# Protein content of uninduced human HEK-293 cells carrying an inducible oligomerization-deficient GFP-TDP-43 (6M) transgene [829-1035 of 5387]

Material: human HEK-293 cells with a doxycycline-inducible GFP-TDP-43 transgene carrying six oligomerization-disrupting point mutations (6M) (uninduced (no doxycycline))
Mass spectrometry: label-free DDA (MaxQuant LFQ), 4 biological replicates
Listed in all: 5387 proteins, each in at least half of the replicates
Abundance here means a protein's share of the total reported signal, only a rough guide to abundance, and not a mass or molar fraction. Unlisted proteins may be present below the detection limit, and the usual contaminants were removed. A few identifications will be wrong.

| Symbol | Accession | Description | Amount (%) |
| --- | --- | --- | --- |
| NSFL1C | Q9UNZ2 | NSFL1 cofactor p47 | 0.02 |
| EIF6 | P56537 | Eukaryotic translation initiation factor 6 | 0.02 |
| ANP32E | Q9BTT0 | Acidic leucine-rich nuclear phosphoprotein 32 family member E | 0.02 |
| LONP1 | P36776 | Lon protease homolog, mitochondrial | 0.02 |
| NOMO1 | Q15155 | BOS complex subunit NOMO1 | 0.02 |
| DNAJC8 | O75937 | DnaJ homolog subfamily C member 8 | 0.02 |
| EIF3M | Q7L2H7 | Eukaryotic translation initiation factor 3 subunit M | 0.02 |
| INA | Q16352 | Alpha-internexin | 0.02 |
| SUMO1 | P63165 | Small ubiquitin-related modifier 1 | 0.02 |
| SDHB | P21912 | Succinate dehydrogenase [ubiquinone] iron-sulfur subunit, mitochondrial | 0.02 |
| ERP44 | Q9BS26 | Endoplasmic reticulum resident protein 44 | 0.02 |
| SRRM1 | Q8IYB3 | Serine/arginine repetitive matrix protein 1 | 0.02 |
| PRDX5 | P30044 | Peroxiredoxin-5, mitochondrial | 0.02 |
| ACOT7 | O00154 | Cytosolic acyl coenzyme A thioester hydrolase | 0.02 |
| USO1 | O60763 | General vesicular transport factor p115 | 0.02 |
| MRE11 | P49959 | Double-strand break repair protein MRE11 | 0.02 |
| DDX42 | Q86XP3 | ATP-dependent RNA helicase DDX42 | 0.02 |
| COPG1 | Q9Y678 | Coatomer subunit gamma-1 | 0.02 |
| EPPK1 | P58107 | Epiplakin | 0.02 |
| ERLIN2 | O94905 | Erlin-2 | 0.02 |
| YTHDF2 | Q9Y5A9 | YTH domain-containing family protein 2 | 0.02 |
| RHOA | P61586 | Transforming protein RhoA | 0.019 |
| PPAT | Q06203 | Amidophosphoribosyltransferase | 0.019 |
| CLUH | O75153 | Clustered mitochondria protein homolog | 0.019 |
| PABPN1 | Q86U42 | Polyadenylate-binding protein 2 | 0.019 |
| METAP2 | P50579 | Methionine aminopeptidase 2 | 0.019 |
| PCM1 | Q15154 | Pericentriolar material 1 protein | 0.019 |
| SNW1 | Q13573 | SNW domain-containing protein 1 | 0.019 |
| TECR | Q9NZ01 | Very-long-chain enoyl-CoA reductase | 0.019 |
| EXOSC10 | Q01780 | Exosome complex component 10 | 0.019 |
| BLMH | Q13867 | Bleomycin hydrolase | 0.019 |
| PSMA4 | P25789 | Proteasome subunit alpha type-4 | 0.019 |
| OGT | O15294 | UDP-N-acetylglucosamine--peptide N-acetylglucosaminyltransferase 110 kDa subunit | 0.019 |
| DYNLRB1 | Q9NP97 | Dynein light chain roadblock-type 1 | 0.019 |
| IDH3B | O43837 | Isocitrate dehydrogenase [NAD] subunit beta, mitochondrial | 0.019 |
| BAG2 | O95816 | BAG family molecular chaperone regulator 2 | 0.019 |
| AKR1A1 | P14550 | Aldo-keto reductase family 1 member A1 | 0.019 |
| NDUFA4 | O00483 | Cytochrome c oxidase subunit NDUFA4 | 0.019 |
| PBDC1 | Q9BVG4 | Protein PBDC1 | 0.019 |
| CLIC4 | Q9Y696 | Chloride intracellular channel protein 4 | 0.019 |
| HP1BP3 | Q5SSJ5 | Heterochromatin protein 1-binding protein 3 | 0.019 |
| SGTA | O43765 | Small glutamine-rich tetratricopeptide repeat-containing protein alpha | 0.019 |
| CNP | P09543 | 2',3'-cyclic-nucleotide 3'-phosphodiesterase | 0.019 |
| TOMM22 | Q9NS69 | Mitochondrial import receptor subunit TOM22 homolog | 0.019 |
| DPYSL2 | Q16555 | Dihydropyrimidinase-related protein 2 | 0.019 |
| PFDN1 | O60925 | Prefoldin subunit 1 | 0.019 |
| SRP9 | P49458 | Signal recognition particle 9 kDa protein | 0.019 |
| NHERF1 | O14745 | Na(+)/H(+) exchange regulatory cofactor NHE-RF1 | 0.019 |
| ATP6V1B2 | P21281 | V-type proton ATPase subunit B, brain isoform | 0.019 |
| EMD | P50402 | Emerin | 0.019 |
| ATP2B1 | P20020 | Plasma membrane calcium-transporting ATPase 1 | 0.019 |
| ATP5F1D | P30049 | ATP synthase F(1) complex subunit delta, mitochondrial | 0.019 |
| RIF1 | Q5UIP0 | Telomere-associated protein RIF1 | 0.019 |
| MPI | P34949 | Mannose-6-phosphate isomerase | 0.019 |
| AK1 | P00568 | Adenylate kinase isoenzyme 1 | 0.019 |
| LIMA1 | Q9UHB6 | LIM domain and actin-binding protein 1 | 0.018 |
| RPS24 | P62847 | Small ribosomal subunit protein eS24 | 0.018 |
| TIMM50 | Q3ZCQ8 | Mitochondrial import inner membrane translocase subunit TIM50 | 0.018 |
| APRT | P07741 | Adenine phosphoribosyltransferase | 0.018 |
| RPS26 | P62854 | Small ribosomal subunit protein eS26 | 0.018 |
| PPP1R9A | Q9ULJ8 | Neurabin-1 | 0.018 |
| OPA1 | O60313 | Dynamin-like GTPase OPA1, mitochondrial | 0.018 |
| ELAC2 | Q9BQ52 | Zinc phosphodiesterase ELAC protein 2 | 0.018 |
| IDH1 | O75874 | Isocitrate dehydrogenase [NADP] cytoplasmic | 0.018 |
| TOMM34 | Q15785 | Mitochondrial import receptor subunit TOM34 | 0.018 |
| PRPSAP2 | O60256 | Phosphoribosyl pyrophosphate synthase-associated protein 2 | 0.018 |
| GRPEL1 | Q9HAV7 | GrpE protein homolog 1, mitochondrial | 0.018 |
| PACSIN2 | Q9UNF0 | Protein kinase C and casein kinase substrate in neurons protein 2 | 0.018 |
| TIAL1 | Q01085 | Nucleolysin TIAR | 0.018 |
| DNAJB1 | P25685 | DnaJ homolog subfamily B member 1 | 0.018 |
| NAA50 | Q9GZZ1 | N-alpha-acetyltransferase 50 | 0.018 |
| PPIF | P30405 | Peptidyl-prolyl cis-trans isomerase F, mitochondrial | 0.018 |
| DNM2 | P50570 | Dynamin-2 | 0.018 |
| CTSD | P07339 | Cathepsin D | 0.018 |
| ECPAS | Q5VYK3 | Proteasome adapter and scaffold protein ECM29 | 0.018 |
| TXNL1 | O43396 | Thioredoxin-like protein 1 | 0.018 |
| NUP214 | P35658 | Nuclear pore complex protein Nup214 | 0.018 |
| NAP1L4 | Q99733 | Nucleosome assembly protein 1-like 4 | 0.018 |
| RBM28 | Q9NW13 | RNA-binding protein 28 | 0.018 |
| RNPEP | Q9H4A4 | Aminopeptidase B | 0.018 |
| RALY | Q9UKM9 | RNA-binding protein Raly | 0.018 |
| PAFAH1B2 | P68402 | Platelet-activating factor acetylhydrolase IB subunit alpha2 | 0.018 |
| COMT | P21964 | Catechol O-methyltransferase | 0.018 |
| RPS28 | P62857 | Small ribosomal subunit protein eS28 | 0.018 |
| DBNL | Q9UJU6 | Drebrin-like protein | 0.018 |
| OXCT1 | P55809 | Succinyl-CoA:3-ketoacid coenzyme A transferase 1, mitochondrial | 0.018 |
| LRRC40 | Q9H9A6 | Leucine-rich repeat-containing protein 40 | 0.018 |
| CUL4B | Q13620 | Cullin-4B | 0.018 |
| ABCF2 | Q9UG63 | ATP-binding cassette sub-family F member 2 | 0.018 |
| UBE2D3 | P61077 | Ubiquitin-conjugating enzyme E2 D3 | 0.018 |
| NUP133 | Q8WUM0 | Nuclear pore complex protein Nup133 | 0.018 |
| SF1 | Q15637 | Splicing factor 1 | 0.018 |
| PRMT1 | Q99873 | Protein arginine N-methyltransferase 1 | 0.018 |
| SKIC8 | Q9GZS3 | Superkiller complex protein 8 | 0.018 |
| PTS | Q03393 | 6-pyruvoyl tetrahydrobiopterin synthase | 0.018 |
| SRM | P19623 | Spermidine synthase | 0.017 |
| ABCF1 | Q8NE71 | ATP-binding cassette sub-family F member 1 | 0.017 |
| NPLOC4 | Q8TAT6 | Nuclear protein localization protein 4 homolog | 0.017 |
| SAP18 | O00422 | Histone deacetylase complex subunit SAP18 | 0.017 |
| G6PD | P11413 | Glucose-6-phosphate 1-dehydrogenase | 0.017 |
| LUC7L3 | O95232 | Luc7-like protein 3 | 0.017 |
| CRKL | P46109 | Crk-like protein | 0.017 |
| CHMP4B | Q9H444 | Charged multivesicular body protein 4b | 0.017 |
| LRPAP1 | P30533 | Alpha-2-macroglobulin receptor-associated protein | 0.017 |
| PDK3 | Q15120 | [Pyruvate dehydrogenase (acetyl-transferring)] kinase isozyme 3, mitochondrial | 0.017 |
| PSMD12 | O00232 | 26S proteasome non-ATPase regulatory subunit 12 | 0.017 |
| JPT2 | Q9H910 | Jupiter microtubule associated homolog 2 | 0.017 |
| RAC1/RAC2 | P63000 | Ras-related C3 botulinum toxin substrate 1 | 0.017 |
| TRMT10C | Q7L0Y3 | tRNA methyltransferase 10 homolog C | 0.017 |
| HMGN1 | P05114 | Non-histone chromosomal protein HMG-14 | 0.017 |
| H1-10 | Q92522 | Histone H1.10 | 0.017 |
| RPN2 | P04844 | Dolichyl-diphosphooligosaccharide--protein glycosyltransferase subunit 2 | 0.017 |
| ZNF326 | Q5BKZ1 | DBIRD complex subunit ZNF326 | 0.017 |
| HDGFL2 | Q7Z4V5 | Hepatoma-derived growth factor-related protein 2 | 0.017 |
| PDHA1 | P08559 | Pyruvate dehydrogenase E1 component subunit alpha, somatic form, mitochondrial | 0.017 |
| PSMA3 | P25788 | Proteasome subunit alpha type-3 | 0.017 |
| EPB41 | P11171 | Protein 4.1 | 0.017 |
| UNC45A | Q9H3U1 | Protein unc-45 homolog A | 0.017 |
| PDAP1 | Q13442 | 28 kDa heat- and acid-stable phosphoprotein | 0.017 |
| USP9X | Q93008 | Ubiquitin carboxyl-terminal hydrolase 9X | 0.017 |
| RPL30 | P62888 | Large ribosomal subunit protein eL30 | 0.017 |
| DENR | O43583 | Density-regulated protein | 0.017 |
| EPS15L1 | Q9UBC2 | Epidermal growth factor receptor substrate 15-like 1 | 0.017 |
| GNG12 | Q9UBI6 | Guanine nucleotide-binding protein G(I)/G(S)/G(O) subunit gamma-12 | 0.017 |
| GK/GK3 | P32189 | Glycerol kinase | 0.017 |
| GLS | O94925 | Glutaminase kidney isoform, mitochondrial | 0.017 |
| PDCD11 | Q14690 | Protein RRP5 homolog | 0.017 |
| XPO5 | Q9HAV4 | Exportin-5 | 0.017 |
| DHFR | P00374 | Dihydrofolate reductase | 0.017 |
| APMAP | Q9HDC9 | Adipocyte plasma membrane-associated protein | 0.017 |
| OTUB1 | Q96FW1 | Ubiquitin thioesterase OTUB1 | 0.017 |
| TUBG1/TUBG2 | P23258 | Tubulin gamma-1 chain | 0.017 |
| IQGAP2 | Q13576 | Ras GTPase-activating-like protein IQGAP2 | 0.017 |
| IDI1 | Q13907 | Isopentenyl-diphosphate Delta-isomerase 1 | 0.017 |
| SRI | P30626 | Sorcin | 0.017 |
| RAD23B | P54727 | UV excision repair protein RAD23 homolog B | 0.017 |
| NCAPH | Q15003 | Condensin complex subunit 2 | 0.017 |
| NOC3L | Q8WTT2 | Nucleolar complex protein 3 homolog | 0.017 |
| CSK | P41240 | Tyrosine-protein kinase CSK | 0.017 |
| POLR2B | P30876 | DNA-directed RNA polymerase II subunit RPB2 | 0.017 |
| AFG3L2 | Q9Y4W6 | Mitochondrial inner membrane m-AAA protease component AFG3L2 | 0.017 |
| TIMM44 | O43615 | Mitochondrial import inner membrane translocase subunit TIM44 | 0.017 |
| POLR2A | P24928 | DNA-directed RNA polymerase II subunit RPB1 | 0.017 |
| RAP1B/RAP1BL | P61224 | Ras-related protein Rap-1b | 0.016 |
| PSMA2 | P25787 | Proteasome subunit alpha type-2 | 0.016 |
| NKRF | O15226 | NF-kappa-B-repressing factor | 0.016 |
| RAB10 | P61026 | Ras-related protein Rab-10 | 0.016 |
| EBNA1BP2 | Q99848 | Probable rRNA-processing protein EBP2 | 0.016 |
| PITPNB | P48739 | Phosphatidylinositol transfer protein beta isoform | 0.016 |
| SEPTIN7 | Q16181 | Septin-7 | 0.016 |
| KRR1 | Q13601 | KRR1 small subunit processome component homolog | 0.016 |
| DNAJC9 | Q8WXX5 | DnaJ homolog subfamily C member 9 | 0.016 |
| USP7 | Q93009 | Ubiquitin carboxyl-terminal hydrolase 7 | 0.016 |
| CIAPIN1 | Q6FI81 | Anamorsin | 0.016 |
| RPAP3 | Q9H6T3 | RNA polymerase II-associated protein 3 | 0.016 |
| TXNRD1 | Q16881 | Thioredoxin reductase 1, cytoplasmic | 0.016 |
| FLOT2 | Q14254 | Flotillin-2 | 0.016 |
| TUBB6 | Q9BUF5 | Tubulin beta-6 chain | 0.016 |
| FAM50A | Q14320 | Protein FAM50A | 0.016 |
| TCEA1 | P23193 | Transcription elongation factor A protein 1 | 0.016 |
| CAPZA2 | P47755 | F-actin-capping protein subunit alpha-2 | 0.016 |
| CD2AP | Q9Y5K6 | CD2-associated protein | 0.016 |
| MCMBP | Q9BTE3 | Mini-chromosome maintenance complex-binding protein | 0.016 |
| DBN1 | Q16643 | Drebrin | 0.016 |
| ATP5ME | P56385 | ATP synthase F(0) complex subunit e, mitochondrial | 0.016 |
| MTA1 | Q13330 | Metastasis-associated protein MTA1 | 0.016 |
| BOP1 | Q14137 | Ribosome biogenesis protein BOP1 | 0.016 |
| UBA6 | A0AVT1 | Ubiquitin-like modifier-activating enzyme 6 | 0.016 |
| UTP14A | Q9BVJ6 | U3 small nucleolar RNA-associated protein 14 homolog A | 0.016 |
| PSMB4 | P28070 | Proteasome subunit beta type-4 | 0.016 |
| DIS3 | Q9Y2L1 | Exosome complex exonuclease RRP44 | 0.016 |
| COPS2 | P61201 | COP9 signalosome complex subunit 2 | 0.016 |
| UQCRFS1/UQCRFS1P1 | P47985 | Cytochrome b-c1 complex subunit Rieske, mitochondrial | 0.016 |
| MRTO4 | Q9UKD2 | mRNA turnover protein 4 homolog | 0.016 |
| RPL32 | P62910 | Large ribosomal subunit protein eL32 | 0.016 |
| CLTA | P09496 | Clathrin light chain A | 0.015 |
| SNRPA | P09012 | U1 small nuclear ribonucleoprotein A | 0.015 |
| SEC24C | P53992 | Protein transport protein Sec24C | 0.015 |
| PRPF3 | O43395 | U4/U6 small nuclear ribonucleoprotein Prp3 | 0.015 |
| PPP2R1B | P30154 | Serine/threonine-protein phosphatase 2A 65 kDa regulatory subunit A beta isoform | 0.015 |
| GLA | P06280 | Alpha-galactosidase A | 0.015 |
| MTHFD1L | Q6UB35 | Monofunctional C1-tetrahydrofolate synthase, mitochondrial | 0.015 |
| ALDH9A1 | P49189 | 4-trimethylaminobutyraldehyde dehydrogenase | 0.015 |
| NNT | Q13423 | NAD(P) transhydrogenase, mitochondrial | 0.015 |
| PGAM5 | Q96HS1 | Serine/threonine-protein phosphatase PGAM5, mitochondrial | 0.015 |
| HAT1 | O14929 | Histone acetyltransferase type B catalytic subunit | 0.015 |
| BRIX1 | Q8TDN6 | Ribosome biogenesis protein BRX1 homolog | 0.015 |
| RRS1 | Q15050 | Ribosome biogenesis regulatory protein homolog | 0.015 |
| LRRFIP1 | Q32MZ4 | Leucine-rich repeat flightless-interacting protein 1 | 0.015 |
| DNTTIP2 | Q5QJE6 | Deoxynucleotidyltransferase terminal-interacting protein 2 | 0.015 |
| RFC4 | P35249 | Replication factor C subunit 4 | 0.015 |
| EIF2A | Q9BY44 | Eukaryotic translation initiation factor 2A | 0.015 |
| PRPF4 | O43172 | U4/U6 small nuclear ribonucleoprotein Prp4 | 0.015 |
| COLGALT1 | Q8NBJ5 | Procollagen galactosyltransferase 1 | 0.015 |
| PPP1R12A | O14974 | Protein phosphatase 1 regulatory subunit 12A | 0.015 |
| ALDH1B1 | P30837 | Aldehyde dehydrogenase X, mitochondrial | 0.015 |
| JPT1 | Q9UK76 | Jupiter microtubule associated homolog 1 | 0.015 |
| RBM12 | Q9NTZ6 | RNA-binding protein 12 | 0.015 |
| RAB5C | P51148 | Ras-related protein Rab-5C | 0.015 |
| CSTF2T | Q9H0L4 | Cleavage stimulation factor subunit 2 tau variant | 0.015 |
| GGCT | O75223 | Gamma-glutamylcyclotransferase | 0.015 |
| AP2B1 | P63010 | AP-2 complex subunit beta | 0.015 |
| ACAD9 | Q9H845 | Complex I assembly factor ACAD9, mitochondrial | 0.015 |
| YME1L1 | Q96TA2 | ATP-dependent zinc metalloprotease YME1L1 | 0.015 |
| EIF4E | P06730 | Eukaryotic translation initiation factor 4E | 0.015 |
| DAZAP1 | Q96EP5 | DAZ-associated protein 1 | 0.015 |
| RPL35 | P42766 | Large ribosomal subunit protein uL29 | 0.015 |